Chlorocebus sabaeus RAB3 GTPase activating protein catalytic subunit 1 (RAB3GAP1)

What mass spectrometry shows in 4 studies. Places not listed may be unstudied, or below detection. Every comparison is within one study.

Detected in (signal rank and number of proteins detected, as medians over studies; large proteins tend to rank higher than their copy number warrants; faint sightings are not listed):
Vero E6 cells	rank 1800 of 5100 (2 studies, 1100 to 2500)
Vero E6 cells (Chlorocebus sabaeus with Severe acute respiratory syndrome coronavirus 2)	rank 2300 of 4400 (3 studies, 1200 to 2300)
COS-7 cells	rank 3400 of 7900 (1 study)